Prohibitin 1 (Phb1) in Mus musculus (entries 1 to 288 of 576)

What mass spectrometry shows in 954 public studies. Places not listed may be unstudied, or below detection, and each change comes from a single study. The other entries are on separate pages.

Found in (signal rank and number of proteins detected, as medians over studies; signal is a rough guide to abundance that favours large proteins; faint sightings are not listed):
* hepatoma cells: #70 of 8600 (1 study)
* Y1 cells: #51 of 3400 (1 study)
* kidney tubules: #69 of 6100 (2 studies, 64 to 74)
* E0771 cells: #90 of 6000 (1 study)
* primary hepatocytes: #94 of 4900 (2 studies, 67 to 120)
* oocytes and preimplantation embryos: #71 of 2600 (1 study)
* proximal colon: #110 of 5900 (1 study)
* intestinal crypt (Paneth cell-enriched): #45 of 1000 (1 study)
* mini-oocytes: #110 of 6000 (1 study)
* distal colon: #120 of 6000 (1 study)
* C2C12 myotubes: #120 of 5300 (2 studies, 110 to 120)
* adipose tissue: #130 of 6500 (1 study)
* intestinal crypts: #110 of 3800 (2 studies, 52 to 160)
* EpH4 cells: #76 of 1800 (1 study)
* primary neurons: #130 of 5000 (2 studies, 110 to 150)
* gastric epithelial cells: #120 of 4400 (1 study)
* intestinal villus: #59 of 1000 (1 study)
* fetal liver HSPCs: #110 of 3800 (1 study)
* olfactory bulb: #110 of 3600 (3 studies, 90 to 1200)
* activated CD4+ T cells: #130 of 4600 (2 studies, 120 to 140)
* gastruloids: #140 of 5000 (1 study)
* hematopoietic progenitor cells: #160 of 6600 (1 study)
* immortalized macrophages: #120 of 3400 (2 studies, 110 to 120)
* late 2-cell embryo: #150 of 5200 (2 studies, 140 to 150)
* late 1-cell embryo: #150 of 5200 (2 studies)
* Neuro-2a cells: #120 of 3500 (3 studies, 79 to 120)
* small intestine epithelium: #140 of 4200 (2 studies, 100 to 170)
* J774A.1 cells: #120 of 3200 (2 studies, 84 to 160)
* N9 microglia: #170 of 6300 (1 study)
* Ba/F3 cells: #150 of 4900 (3 studies, 130 to 190)
* intestinal organoids: #150 of 4600 (3 studies, 140 to 150)
* CGR8 cells: #180 of 6000 (1 study)
* germinal vesicle oocytes: #140 of 3800 (2 studies, 130 to 150)
* mIMCD-3 cells: #160 of 5100 (2 studies, 150 to 170)
* blastocyst: #150 of 4200 (5 studies, 120 to 190)
* reprogrammed hepatocytes: #140 of 3800 (1 study)
* Purkinje cells: #120 of 2600 (1 study)
* type II pneumocytes: #95 of 1600 (1 study)
* Hepa 1-6 cells: #210 of 7800 (1 study)
* LM3 cells: #180 of 5800 (1 study)
* activated B cells: #220 of 7800 (2 studies, 210 to 220)
* brown adipose tissue: #160 of 4300 (11 studies, middle half 130 to 200)
* liver-recruited macrophages: #170 of 4600 (1 study)
* embryo: #180 of 5400 (2 studies, 160 to 210)
* kidney medullary cells: #160 of 4200 (1 study)
* full-grown oocytes: #140 of 3200 (2 studies, 97 to 190)
* embryonic cerebral cortex: #200 of 6200 (2 studies, 160 to 240)
* blood progenitor cells: #230 of 8300 (1 study)
* embryonic stem cells: #180 of 4900 (26 studies, middle half 150 to 270)
* pancreatic epithelial cells: #190 of 5400 (1 study)
* CD8+ T cells: #210 of 6500 (15 studies, middle half 180 to 240)
* preosteoclasts: #200 of 5600 (1 study)
* primary myoblasts: #190 of 5000 (2 studies, 120 to 250)
* iKras PDAC cells: #190 of 5100 (1 study)
* hepatocytes: #170 of 3900 (5 studies, 42 to 460)
* Pfa1 cells: #170 of 4100 (1 study)
* neocortex: #190 of 5100 (1 study)
* cardiac outflow tract: #210 of 6200 (1 study)
* mixed forebrain culture: #160 of 3300 (1 study)
* spleen B cells: #210 of 5900 (2 studies, 210 to 220)
* activated splenocytes: #200 of 5000 (1 study)
* MIN6 cells: #210 of 5600 (2 studies, 200 to 220)
* pancreatic cancer cells: #240 of 7100 (1 study)
* NSC-34 cells: #230 of 6300 (1 study)
* somites: #250 of 7500 (1 study)
* immortalized bone marrow-derived macrophages: #190 of 4400 (5 studies, 120 to 400)
* IMG microglial cells: #260 of 7700 (2 studies, 200 to 320)
* colon epithelial cells: #200 of 4700 (5 studies, 99 to 500)
* intestinal epithelial cells: #250 of 7300 (1 study)
* lung adenocarcinoma cells: #230 of 5500 (1 study)
* AML12 cells: #200 of 4100 (3 studies, 140 to 340)
* C2C12 cells: #250 of 6100 (2 studies, 180 to 320)
* GT1-7 cells: #190 of 3700 (1 study)
* neural stem cells: #190 of 3600 (4 studies, 160 to 220)
* lymph node fibroblastic reticular cells: #170 of 2800 (1 study)
* naive CD4+ T cells: #190 of 3500 (4 studies, 150 to 320)
* head: #250 of 5800 (1 study)
* colon epithelium (Mus musculus with Citrobacter rodentium): #260 of 6300 (1 study)
* bEnd.3 cells: #240 of 5300 (2 studies, 220 to 250)
* anterior presomitic mesoderm: #280 of 7500 (1 study)
* CT26 cells: #150 of 2100 (1 study)
* right ventricle: #230 of 4800 (4 studies, 160 to 270)
* left ventricle: #230 of 4700 (6 studies, 170 to 300)
* cytotoxic T cells: #270 of 6600 (5 studies, 190 to 350)
* tendon: #150 of 1900 (2 studies, 100 to 190)
* NIH-3T3 cells: #230 of 4600 (8 studies, middle half 210 to 400)
* MII oocytes: #200 of 3800 (4 studies, 140 to 240)
* back skin: #200 of 3600 (1 study)
* BMA3.1A7 cells: #250 of 5500 (1 study)
* hippocampal neurons: #290 of 7300 (2 studies, 280 to 310)
* fibroblasts: #280 of 6400 (2 studies, 180 to 380)
* B cells: #270 of 6000 (3 studies, 240 to 530)
* cortical neurons: #250 of 5100 (8 studies, middle half 120 to 360)
* left atrium: #260 of 5300 (2 studies, 240 to 270)
* glomeruli: #350 of 9700 (1 study)
* 8-cell embryo: #150 of 1900 (4 studies, 120 to 200)
* spermatogonia: #280 of 5900 (2 studies, 260 to 290)
* heart: #210 of 3400 (38 studies, middle half 190 to 250)
* MEF cells: #260 of 5100 (1 study)
* oral lavage: #51 of 200 (1 study)
* neural progenitor cells: #230 of 4000 (2 studies, 120 to 330)
* heart left ventricle: #180 of 2500 (8 studies, middle half 180 to 210)
* 3T3-L1 adipocytes: #200 of 3000 (1 study)
* bone marrow-derived dendritic cells (Mus musculus with Murine coronavirus): #180 of 2600 (1 study)
* marginal zone B cells: #250 of 4900 (1 study)
* splenic marginal zone B cells: #260 of 4900 (1 study)
* heart infarct border zone: #200 of 2900 (1 study)
* 1-cell embryo: #160 of 2000 (2 studies, 140 to 190)
* kidney: #260 of 5100 (27 studies, middle half 180 to 300)
* intestinal smooth muscle: #120 of 960 (1 study)
* spermatocytes: #310 of 7000 (1 study)
* posterior presomitic mesoderm: #320 of 7400 (1 study)
* 2-cell embryo: #160 of 1800 (2 studies, 120 to 200)
* pulmonary artery smooth muscle cells: #180 of 2200 (1 study)
* Hoxb8 progenitor cells: #260 of 4800 (1 study)
* Renca cells: #110 of 920 (1 study)
* morula: #190 of 2400 (4 studies, 140 to 250)
* metaphase II oocytes: #150 of 1600 (1 study)
* activated T cells: #180 of 2300 (1 study)
* right atrium: #280 of 5500 (2 studies, 250 to 320)
* osteoclasts: #220 of 3400 (1 study)
* AML cells: #290 of 5600 (1 study)
* RAW264.7 cells (Mus musculus with Streptococcus suis): #210 of 2800 (1 study)
* hematopoietic stem cells: #270 of 4900 (2 studies, 54 to 500)
* RAW264.7 cells: #240 of 3800 (6 studies, 120 to 780)
* large intestine: #340 of 7300 (1 study)
* prefrontal cortex: #300 of 5600 (4 studies, 210 to 970)
* CD4+ T cells: #320 of 6100 (9 studies, middle half 300 to 340)
* liver: #270 of 4500 (94 studies, middle half 180 to 360)
* 4-cell embryo: #170 of 1700 (4 studies, 130 to 200)
* BV-2 cells: #270 of 4300 (4 studies, 160 to 490)
* MutuDC cells: #330 of 6400 (1 study)
* Th2 cells: #350 of 7200 (2 studies, 140 to 560)
* Hoxb8-FL cells: #210 of 2600 (1 study)
* embryonic fibroblasts: #290 of 4700 (25 studies, middle half 230 to 560)
* preCFU-E bone marrow progenitors: #280 of 4400 (1 study)
* splenic red pulp macrophages: #340 of 6400 (1 study)
* glomerulus: #270 of 4200 (5 studies, 45 to 520)
* submandibular gland: #260 of 3900 (1 study)
* cancer-associated fibroblasts: #310 of 5500 (1 study)
* extensor digitorum longus muscle: #240 of 3400 (2 studies, 200 to 280)
* striatum: #290 of 4700 (11 studies, middle half 200 to 480)
* triceps brachii muscle: #190 of 2000 (1 study)
* diaphragm: #340 of 6100 (1 study)
* ovary: #360 of 6900 (2 studies, 300 to 420)
* visceral adipose tissue: #340 of 6300 (2 studies, 230 to 450)
* KP-1 cells: #260 of 3600 (1 study)
* muscle-tendon junction: #250 of 3400 (1 study)
* naive CD8+ T cells: #300 of 4700 (2 studies, 210 to 380)
* B16-F10 cells: #370 of 7400 (1 study)
* stomach: #380 of 7700 (3 studies, 300 to 570)
* thymus: #400 of 7800 (3 studies, 260 to 440)
* skeletal muscle fibers: #170 of 1500 (3 studies, 170 to 330)
* J774A.1 cells (Mus musculus with Mycobacterium smegmatis): #93 of 430 (1 study)
* γδT17 cells: #350 of 6100 (1 study)
* forepaw: #260 of 3500 (1 study)
* CLU177 cells: #290 of 4100 (1 study)
* natural killer cells: #300 of 4600 (2 studies, 190 to 420)
* hippocampal slice culture: #190 of 1800 (1 study)
* retinal progenitor cells: #310 of 4700 (1 study)
* medial prefrontal cortex: #220 of 2400 (1 study)
* MPC3 cells: #230 of 2500 (1 study)
* gonadal adipose tissue: #370 of 6400 (1 study)
* T-cell blasts: #300 of 4100 (1 study)
* Hoxb8-derived neutrophils: #290 of 3900 (1 study)
* oocytes: #210 of 2000 (7 studies, 110 to 410)
* astrocytes: #390 of 6800 (2 studies, 380 to 400)
* forearm bone: #380 of 6400 (1 study)
* pancreas: #390 of 7000 (3 studies, 320 to 510)
* bone marrow-derived dendritic cells: #260 of 2900 (2 studies, 150 to 360)
* microglia: #360 of 5600 (10 studies, middle half 320 to 450)
* pelvis: #370 of 6100 (1 study)
* leukemia stem cells: #380 of 6100 (2 studies, 270 to 480)
* cerebral microvessels: #230 of 2300 (1 study)
* cortical cultures (Mus musculus with Human alphaherpesvirus 1): #310 of 4100 (1 study)
* alveolar macrophages: #310 of 4000 (1 study)
* subcutaneous adipose tissue: #390 of 6200 (2 studies, 340 to 430)
* jejunum: #340 of 4500 (4 studies, 190 to 420)
* subcutaneous white adipose tissue: #390 of 6100 (3 studies, 370 to 820)
* spleen T cells: #290 of 3300 (1 study)
* small cell lung cancer cells: #380 of 5700 (1 study)
* pancreatic islets: #380 of 5500 (7 studies, 260 to 440)
* spleen: #400 of 6300 (12 studies, middle half 260 to 520)
* dentate gyrus: #320 of 3800 (2 studies, 130 to 500)
* pancreatic cancer organoids: #370 of 5100 (1 study)
* gonadal white adipocytes: #450 of 7600 (1 study)
* hippocampus: #330 of 4100 (47 studies, middle half 220 to 400)
* T cells: #370 of 5100 (4 studies, 170 to 880)
* alveolar type 2 cells: #320 of 3700 (1 study)
* bone marrow pro/pre-B cells: #340 of 4200 (1 study)
* cortical cultures: #270 of 2700 (2 studies, 240 to 300)
* colon: #300 of 3300 (12 studies, middle half 250 to 360)
* tail tendon: #250 of 2300 (1 study)
* femur: #320 of 3700 (2 studies, 290 to 350)
* KPK cells: #320 of 3700 (1 study)
* soleus muscle: #280 of 2700 (9 studies, middle half 190 to 360)
* cardiomyocytes: #210 of 1600 (4 studies, 110 to 270)
* cecum: #350 of 4200 (1 study)
* MC3T3 cells: #120 of 480 (1 study)
* induced regulatory T cells: #330 of 3800 (1 study)
* cultured hippocampal neurons: #370 of 4400 (1 study)
* hypothalamus: #350 of 3900 (9 studies, middle half 300 to 460)
* sperm: #360 of 4200 (3 studies, 230 to 470)
* brain: #400 of 5000 (45 studies, middle half 300 to 530)
* neuroblastoma tumor: #520 of 8200 (2 studies, 280 to 750)
* cerebral cortex: #380 of 4400 (16 studies, middle half 300 to 510)
* thalamus: #410 of 5200 (2 studies, 400 to 420)
* pluripotent stem cells: #480 of 7000 (1 study)
* calvaria: #390 of 4600 (1 study)
* mammary tumor cells: #300 of 2800 (2 studies, 270 to 340)
* kidney glomerulus: #540 of 8800 (1 study)
* tibialis anterior muscle: #260 of 1900 (4 studies, 140 to 390)
* dorsal root ganglion: #510 of 7600 (2 studies, 340 to 680)
* colon (Mus musculus with Citrobacter rodentium): #410 of 4700 (1 study)
* PMJ2-R cells: #120 of 370 (1 study)
* gastrocnemius muscle: #330 of 3100 (6 studies, 170 to 470)
* Hoxb8-derived macrophages: #430 of 5100 (2 studies, 310 to 560)
* sublingual gland: #380 of 3900 (1 study)
* kidney (Mus musculus with Mouse kidney parvovirus): #280 of 2100 (1 study)
* epididymal white adipose tissue: #420 of 4800 (5 studies, 410 to 1300)
* RIL-175 cells: #270 of 1900 (1 study)
* J774A.1 macrophages: #61 of 98 (1 study)
* tenocytes: #490 of 6200 (1 study)
* granulosa cells: #350 of 3200 (1 study)
* skeletal muscle: #350 of 3200 (17 studies, middle half 280 to 390)
* Pfa1 embryonic fibroblasts: #270 of 1900 (1 study)
* spinal cord stem cell cultures: #440 of 4900 (1 study)
* spinal cord neural stem cells: #460 of 5400 (1 study)
* inhibitory forebrain neurons: #390 of 3800 (1 study)
* MH22a cells: #500 of 6300 (1 study)
* NCU10K cells: #380 of 3600 (1 study)
* bone marrow-derived macrophages: #380 of 3600 (13 studies, middle half 320 to 500)
* ventral tegmental area: #360 of 3200 (1 study)
* cecal submucosal edema: #290 of 2100 (1 study)
* peritoneal mast cells: #440 of 4700 (1 study)
* neural retina: #510 of 6200 (2 studies, 390 to 630)
* peritoneal exudate cells: #440 of 4700 (1 study)
* skin fibroblasts: #480 of 5400 (1 study)
* Th17 cells: #450 of 4600 (2 studies, 160 to 740)
* peritoneal macrophages: #560 of 6800 (1 study)
* corpus callosum: #480 of 5100 (2 studies, 270 to 700)
* hippocampal CA pyramidal cell layer: #410 of 3800 (1 study)
* pre-B cells: #370 of 3000 (2 studies, 270 to 470)
* motor cortex: #310 of 2100 (1 study)
* lymph node T cells: #570 of 7000 (1 study)
* blood basophils: #420 of 3700 (1 study)
* muscle satellite cells: #360 of 2700 (1 study)
* bone marrow: #360 of 2600 (5 studies, 180 to 590)
* lung fibroblasts: #580 of 7100 (1 study)
* quadriceps muscle: #390 of 3100 (3 studies, 360 to 1100)
* bone marrow myeloid cells: #120 of 300 (1 study)
* cortical GFP-negative cells: #440 of 3900 (2 studies, 400 to 470)
* muscle: #410 of 3500 (3 studies, 260 to 520)
* brainstem: #490 of 5000 (2 studies, 410 to 580)
* calvarial osteoblasts: #490 of 4800 (1 study)
* preMegE bone marrow progenitors: #460 of 4200 (1 study)
* cortico-hippocampal neurons: #430 of 3800 (1 study)
* intestine: #550 of 6000 (4 studies, 310 to 640)
* renal proximal tubule cells: #320 of 2000 (1 study)
* LSK hematopoietic stem and progenitor cells: #280 of 1500 (1 study)
* muscle stem cells: #550 of 5900 (2 studies, 430 to 660)
* cortical thymic epithelial cells: #390 of 2900 (1 study)
* flexor digitorum brevis muscle: #290 of 1700 (1 study)
* lung tumor-derived cells: #310 of 1800 (1 study)
* ileum: #290 of 1600 (3 studies, 140 to 520)
* aortic root: #360 of 2400 (1 study)
* mast cells: #590 of 6600 (1 study)
* LLC cells: #540 of 5500 (1 study)
* cerebellum: #440 of 3500 (12 studies, middle half 340 to 550)
* testis: #530 of 5200 (9 studies, middle half 270 to 640)
* small intestine: #530 of 5200 (3 studies, 320 to 960)
* B16 cells: #560 of 5600 (1 study)
* cultured microglia: #630 of 7000 (1 study)
* dentate gyrus granule cell layer: #460 of 3700 (1 study)
* gonadal white adipose tissue: #250 of 1000 (1 study)
* podocytes: #560 of 5500 (2 studies, 500 to 630)
* spinal cord: #440 of 3300 (6 studies, 260 to 2300)
* retina: #430 of 3000 (16 studies, middle half 330 to 550)
* cochlea: #280 of 1300 (1 study)
* aorta: #470 of 3600 (5 studies, 340 to 600)
* spinal cord macrophages: #720 of 8400 (1 study)
* kidney cortex: #330 of 1700 (2 studies, 240 to 420)
* brain endothelial cells: #440 of 3100 (7 studies, 120 to 690)
* mesangial cells: #470 of 3500 (1 study)
* circle of Willis: #510 of 4000 (1 study)
* lung endothelial cells: #240 of 900 (1 study)
* lung tumor: #570 of 5000 (2 studies, 470 to 670)
* Paneth cells: #550 of 4600 (1 study)